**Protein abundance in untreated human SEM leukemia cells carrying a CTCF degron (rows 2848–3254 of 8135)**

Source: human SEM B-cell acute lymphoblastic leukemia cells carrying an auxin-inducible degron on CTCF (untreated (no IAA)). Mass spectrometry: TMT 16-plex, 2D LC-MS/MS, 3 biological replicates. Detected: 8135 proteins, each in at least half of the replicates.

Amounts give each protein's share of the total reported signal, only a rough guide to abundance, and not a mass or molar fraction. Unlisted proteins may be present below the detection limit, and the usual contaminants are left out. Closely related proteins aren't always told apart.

rank	gene	accession	abundance (ppm)
2848	BCL2	P10415	52
2849	BLVRB	P30043	52
2850	MRPS25	P82663	52
2851	PIK3R1	P27986	52
2852	SFXN3	Q9BWM7	52
2853	AKT2	P31751	52
2854	CCDC137	Q6PK04	52
2855	ROBO1	Q9Y6N7	52
2856	CUX1	P39880	51
2857	ISCU	Q9H1K1	51
2858	INTS6	Q9UL03	51
2859	ALDH1B1	P30837	51
2860	VPS45	Q9NRW7	51
2861	SNTB1	Q13884	51
2862	ABCF3	Q9NUQ8	51
2863	MYDGF	Q969H8	51
2864	AQR	O60306	51
2865	CRNKL1	Q9BZJ0	51
2866	GALK1	P51570	51
2867	RNF214	Q8ND24	51
2868	MMUT	P22033	51
2869	CERS2	Q96G23	51
2870	WDR70	Q9NW82	51
2871	MPV17	P39210	51
2872	CC2D1A	Q6P1N0	51
2873	SNX1	Q13596	51
2874	CEP55	Q53EZ4	51
2875	SPTLC1	O15269	51
2876	QSER1	A0A3B3IRW6	51
2877	AFF1	P51825	51
2878	CEBPG	P53567	51
2879	DLGAP5	Q15398	51
2880	WASH6P	Q9NQA3	51
2881	TIMM50	Q3ZCQ8	51
2882	CEBPB	P17676	51
2883	CDK4_58146074_38aa	CDK4_58146074_38aa	51
2884	KIF18B	Q86Y91	51
2885	CNOT2	Q9NZN8	51
2886	RIOX2	Q8IUF8	51
2887	MAP4K4	C9J840	51
2888	LRRFIP2	Q9Y608	51
2889	STX5	Q13190	51
2890	NFXL1	Q6ZNB6	51
2891	UBE4A	Q14139	51
2892	EMD	P50402	51
2893	CD2BP2	O95400	51
2894	DNAI7	Q6TDU7	51
2895	BID	P55957	51
2896	MGME1	Q9BQP7	51
2897	RAB5A	P20339	51
2898	TARS2	Q9BW92	50
2899	MRPS11	P82912	50
2900	MARK3	P27448	50
2901	SLC44A2	Q8IWA5	50
2902	IPO8	O15397	50
2903	ANKLE2	Q86XL3	50
2904	CNDP2_72167226_134aa	CNDP2_72167226_134aa	50
2905	SYNJ2BP-COX16	A0A087WYV9	50
2906	AKAP8	O43823	50
2907	USP48	Q86UV5	50
2908	NEDD1	Q8NHV4	50
2909	EPS15L1	Q9UBC2	50
2910	TCEAL4	Q96EI5	50
2911	MICU1	Q9BPX6	50
2912	CLP1	Q92989	50
2913	NOL10	Q9BSC4	50
2914	PCYT1A	P49585	50
2915	GOLIM4	F8W785	50
2916	NR3C1	P04150	50
2917	MMAB	Q96EY8	50
2918	CLASRP	Q8N2M8	50
2919	COQ9	O75208	50
2920	DHCR7	Q9UBM7	50
2921	CYP51A1	Q16850	50
2922	TSNAX	Q99598	50
2923	ATE1	O95260	50
2924	ACTN3	Q08043	50
2925	SLC1A4	P43007	50
2926	CDK2_56361840_47aa	CDK2_56361840_47aa	50
2927	RBM19	Q9Y4C8	50
2928	BUD23	O43709	50
2929	PGM3	O95394	50
2930	SYNJ2BP	P57105	50
2931	MED12	Q93074	50
2932	SHOC2	Q9UQ13	50
2933	BRD8	Q9H0E9	50
2934	BMS1	Q14692	50
2935	EPB41L3	A0A0A0MSA4	50
2936	HTT	P42858	50
2937	B7Z2G3	B7Z2G3	50
2938	POLD3	Q15054	49
2939	GFUS	Q13630	49
2940	GRWD1	Q9BQ67	49
2941	PPP4R3B	Q5MIZ7	49
2942	ELF2	Q15723	49
2943	NUDCD3	Q8IVD9	49
2944	PTPN12	Q05209	49
2945	C1orf52	Q8N6N3	49
2946	PEX11B	O96011	49
2947	TAB1	Q15750	49
2948	CENPV	Q7Z7K6	49
2949	C2orf49	Q9BVC5	49
2950	POLR3B	Q9NW08	49
2951	STX7	O15400	49
2952	UGT3A2	Q3SY77	49
2953	COMMD5_146078332_37aa	COMMD5_146078332_37aa	49
2954	KPNA2	P52292	49
2955	GBP4	Q96PP9	49
2956	DAD1	P61803	49
2957	ELF4	Q99607	49
2958	MRPS5	P82675	49
2959	CRTC1	Q6UUV9	49
2960	SEC24D	O94855	48
2961	PPP1R14B	A0A024R563	48
2962	SCAF1	Q9H7N4	48
2963	VKORC1	Q9BQB6	48
2964	NAXE	Q8NCW5	48
2965	QPRT	Q15274	48
2966	SPTLC3	Q9NUV7	48
2967	XPO7	Q9UIA9	48
2968	OSGEP	Q9NPF4	48
2969	YKT6	O15498	48
2970	MAX	P61244	48
2971	Q9P041	Q9P041	48
2972	NCAPD3	P42695	48
2973	CC2D1B	Q5T0F9	48
2974	WDR33	Q9C0J8	48
2975	UBQLN4	Q9NRR5	48
2976	HSD17B8	Q92506	48
2977	PI4KB	Q9UBF8	48
2978	LIG3	P49916	48
2979	MED8	Q96G25	48
2980	MRM3	Q9HC36	48
2981	BIN1	O00499	48
2982	MNAT1	P51948	48
2983	VEZF1	Q14119	48
2984	TOR4A	Q9NXH8	48
2985	VAMP4	O75379	47
2986	PITRM1	Q5JRX3	47
2987	DDX49	Q9Y6V7	47
2988	COIL	P38432	47
2989	METTL1	Q9UBP6	47
2990	SH3PXD2B	A1X283	47
2991	PMVK	Q15126	47
2992	CEP164	Q9UPV0	47
2993	TFEB	P19484	47
2994	MND1	Q9BWT6	47
2995	PPP4R1	Q8TF05	47
2996	SUPV3L1	Q8IYB8	47
2997	NECAP1	Q8NC96	47
2998	TRIM22	Q8IYM9	47
2999	CPT2	P23786	47
3000	SIRT1	Q96EB6	47
3001	TRIP12	Q14669	47
3002	MRPS2	Q9Y399	47
3003	SPTY2D1	Q68D10	47
3004	SCAMP1	O15126	47
3005	AAR2	Q9Y312	47
3006	LOC136321	A4D1Q5	47
3007	PDK3	Q15120	47
3008	MAP7D1	Q3KQU3	47
3009	IRGQ	Q8WZA9	47
3010	TBC1D15	Q8TC07	47
3011	BOD1L1	Q8NFC6	47
3012	H0Y858	H0Y858	47
3013	ZNF568	Q3ZCX4	47
3014	EIF4E2	O60573	47
3015	KIF23	Q02241	47
3016	MRPS22	P82650	47
3017	NDRG1	Q92597	47
3018	KAT8	Q9H7Z6	47
3019	PLEK	P08567	47
3020	AIRIM	Q9NX04	47
3021	CNN2	Q99439	47
3022	ORC2	Q13416	47
3023	FNTA	P49354	47
3024	CD72	P21854	47
3025	HACD2	Q6Y1H2	47
3026	WASHC2A	Q641Q2	47
3027	DNAAF5	Q86Y56	47
3028	FLJ00085	Q9H7J4	46
3029	B7Z518	B7Z518	46
3030	LYSMD2	Q8IV50	46
3031	TMEM214	Q6NUQ4	46
3032	SSNA1	O43805	46
3033	NUDT11	Q96G61	46
3034	EXOSC4	Q9NPD3	46
3035	DHFR	P00374	46
3036	RIGI	O95786	46
3037	CSK	P41240	46
3038	NFKB1	P19838	46
3039	DIABLO	Q9NR28	46
3040	LDLRAP1	Q5SW96	46
3041	PELO	Q9BRX2	46
3042	CTNND1	O60716	46
3043	NRF1	Q16656	46
3044	NAPG	Q99747	46
3045	SETD1A	O15047	46
3046	IFIT5	Q13325	46
3047	SYT1	P21579	46
3048	POLR2D	O15514	46
3049	ASCC1	Q8N9N2	46
3050	TRMT6	Q9UJA5	46
3051	CD46	P15529	46
3052	SCYL1	Q96KG9	46
3053	NDUFAB1	O14561	46
3054	B4DF48	B4DF48	46
3055	MED16	Q9Y2X0	46
3056	CEP170	Q5SW79	46
3057	PARG	Q86W56	46
3058	PHF14	O94880	46
3059	EEFSEC	P57772	46
3060	KPNA5	O15131	46
3061	ISY1	Q9ULR0	46
3062	TRMT2A	Q8IZ69	46
3063	K7ERQ8	K7ERQ8	46
3064	RPP38	P78345	46
3065	ZNF701	Q9NV72	46
3066	ZNF423	Q2M1K9	46
3067	BCL11B	Q9C0K0	46
3068	WASHC2C	Q9Y4E1	46
3069	LSM2	Q9Y333	46
3070	NACC1	Q96RE7	46
3071	IVD	P26440	46
3072	MORF4L2	Q15014	46
3073	POLE	Q07864	46
3074	MRPS15	P82914	46
3075	RPUSD3	Q6P087	46
3076	B4DEM8	B4DEM8	45
3077	TNPO3	Q9Y5L0	45
3078	DICER1	Q9UPY3	45
3079	TRHDE	Q9UKU6	45
3080	COMMD2	Q86X83	45
3081	EMC8	O43402	45
3082	ZC3H7B	Q9UGR2	45
3083	CHMP5	Q9NZZ3	45
3084	BMP2K	Q9NSY1	45
3085	OGFOD1	Q8N543	45
3086	CEP131	Q9UPN4	45
3087	ANAPC1	Q9H1A4	45
3088	SFXN2	Q96NB2	45
3089	SLU7	O95391	45
3090	MPHOSPH10	O00566	45
3091	TRIM56	Q9BRZ2	45
3092	DHRS4	Q9BTZ2	45
3093	KIF20B	Q96Q89	45
3094	DNAJC10	Q8IXB1	45
3095	AKAP1	Q92667	45
3096	PIR	O00625	45
3097	VWA8	A3KMH1	45
3098	SPC24	Q8NBT2	45
3099	PAWR	Q96IZ0	45
3100	ADGRE5	P48960	45
3101	RFX5	P48382	45
3102	CDK2	P24941	45
3103	KRAS	P01116	45
3104	RBM15B	Q8NDT2	45
3105	ARL3	P36405	45
3106	E9PCH4	E9PCH4	45
3107	LRIF1	Q5T3J3	45
3108	ARMC1	Q9NVT9	45
3109	ABCD3	P28288	45
3110	DDX41	Q9UJV9	45
3111	METTL3	Q86U44	44
3112	PDLIM7	Q9NR12	44
3113	UQCC3	Q6UW78	44
3114	ALDH6A1	Q02252	44
3115	BOLA2	Q9H3K6	44
3116	MAP2K6	P52564	44
3117	PDXK	O00764	44
3118	COMMD9	Q9P000	44
3119	IRF3	Q14653	44
3120	NOM1	Q5C9Z4	44
3121	KIF13B	Q9NQT8	44
3122	MAIP1	Q8WWC4	44
3123	CDIPT_29874347_32aa	CDIPT_29874347_32aa	44
3124	APOE	P02649	44
3125	ARHGAP44	Q17R89	44
3126	ARMT1	Q9H993	44
3127	GATB	O75879	44
3128	COPE	O14579	44
3129	ZMYM4	Q5VZL5	44
3130	USP13	Q92995	44
3131	OAS2	P29728	44
3132	SYNE2	Q8WXH0	44
3133	NOL7	Q9UMY1	44
3134	ADARB2	Q9NS39	44
3135	WDR26	A0A499FIZ0	44
3136	HS2ST1	Q7LGA3	44
3137	B4E0A1	B4E0A1	44
3138	SLC43A3	Q8NBI5	44
3139	CASC3	O15234	44
3140	KIF14	Q15058	44
3141	NFYC	Q13952	44
3142	SYNRG	Q9UMZ2	44
3143	IMPA1	P29218	44
3144	EHD1	Q9H4M9	44
3145	CHID1	Q9BWS9	44
3146	HCCS	P53701	44
3147	TES	Q9UGI8	44
3148	UTP23	Q9BRU9	44
3149	PRKCA	P17252	44
3150	FNDC3A	Q9Y2H6	44
3151	HIVEP2	P31629	44
3152	CDC23	Q9UJX2	44
3153	SLIRP	Q9GZT3	44
3154	NELFCD	Q8IXH7	44
3155	RAB21	Q9UL25	43
3156	CARD16	Q5EG05	43
3157	MCM10	Q7L590	43
3158	CEP76	Q8TAP6	43
3159	JADE3	Q92613	43
3160	ZC2HC1A	Q96GY0	43
3161	NDUFA7	O95182	43
3162	MTIF2	P46199	43
3163	SLFN5	Q08AF3	43
3164	PREX1	Q8TCU6	43
3165	TBC1D32	Q96NH3	43
3166	EXOC1	Q9NV70	43
3167	DNAJA3	Q96EY1	43
3168	USP27X	A6NNY8	43
3169	EXOSC3	Q9NQT5	43
3170	LCOR	Q96JN0	43
3171	RIC8A	Q9NPQ8	43
3172	GTSE1	Q9NYZ3	43
3173	STIM1	Q13586	43
3174	GRIPAP1	Q4V328	43
3175	ZNF93	P35789	43
3176	MEAK7	Q6P9B6	43
3177	PRIM1	P49642	43
3178	THOC7	Q6I9Y2	43
3179	uc011aqy.2	uc011aqy.2	43
3180	SLX9	Q9NSI2	43
3181	IREB2	P48200	43
3182	MTX1	Q13505	43
3183	ABCB7	O75027	43
3184	MAN1A2	O60476	43
3185	EHD3	Q9NZN3	43
3186	HDHD5	Q9BXW7	43
3187	SDCBP	O00560	43
3188	B4DI08	B4DI08	43
3189	FYN	P06241	43
3190	B4E102	B4E102	43
3191	LAT2	Q9GZY6	43
3192	YES1	P07947	43
3193	SLC35F6	Q8N357	43
3194	HAT1	O14929	43
3195	TGOLN2	O43493	43
3196	NDUFA6	P56556	43
3197	FBXO5	Q9UKT4	43
3198	UTRN	P46939	43
3199	EXOC5	O00471	43
3200	OARD1	Q9Y530	43
3201	B4DN71	B4DN71	43
3202	RBM6	P78332	43
3203	CDIPT	O14735	43
3204	CARS1	P49589	42
3205	NBDY	A0A0U1RRE5	42
3206	TBC1D5	Q92609	42
3207	ING1	Q9UK53	42
3208	CDK5RAP1	Q96SZ6	42
3209	IDE	P14735	42
3210	NOB1	Q9ULX3	42
3211	SLC25A22	Q9H936	42
3212	SEPSECS	Q9HD40	42
3213	AUP1	Q9Y679	42
3214	HIF1AN	Q9NWT6	42
3215	PIK3R4	Q99570	42
3216	TTC4	O95801	42
3217	FBXO22	Q8NEZ5	42
3218	LNPK	Q9C0E8	42
3219	DDI2	Q5TDH0	42
3220	TREX1	Q9NSU2	42
3221	EP400	Q96L91	42
3222	TMX2	Q9Y320	42
3223	MAP2K3	P46734	42
3224	RNF169	Q8NCN4	42
3225	SLC12A2	P55011	42
3226	PLEKHO1	Q53GL0	42
3227	KIF13A	Q9H1H9	42
3228	SLC25A13	Q9UJS0	42
3229	PLOD3	O60568	42
3230	ITSN2	Q9NZM3	42
3231	PPA2	Q9H2U2	42
3232	ZNF217	H0UI66	42
3233	FIBP	O43427	42
3234	NOSIP	Q9Y314	42
3235	INPPL1	O15357	42
3236	EIF2D	P41214	42
3237	SNTB2	Q13425	42
3238	PRMT3	O60678	42
3239	CRLF3	Q8IUI8	42
3240	ATXN10	Q9UBB4	42
3241	TRAPPC13	A5PLN9	42
3242	DDX10	Q13206	42
3243	FAM114A2	Q9NRY5	42
3244	CARM1	Q86X55	41
3245	VAC14	Q08AM6	41
3246	HMGCLL1	Q8TB92	41
3247	TONSL	Q96HA7	41
3248	ERBIN	Q96RT1	41
3249	HDAC3	O15379	41
3250	FGD3	Q5JSP0	41
3251	TXLNG	Q9NUQ3	41
3252	PPWD1	Q96BP3	41
3253	NVL	O15381	41
3254	MICAL3	Q7RTP6	41